# Aprt, Adenine phosphoribosyltransferase in Mesocricetus auratus

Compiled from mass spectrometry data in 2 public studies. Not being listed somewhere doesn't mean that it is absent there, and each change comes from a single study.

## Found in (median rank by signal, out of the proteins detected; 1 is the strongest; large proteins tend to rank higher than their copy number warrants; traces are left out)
BHK-21 cells	#610 of 7000 (1 study)
inferior colliculus	#1300 of 5000 (1 study)

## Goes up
hamster BHK-21 fibroblast cells | 4 °C cold exposure vs 37 °C | 1.4× (n=4)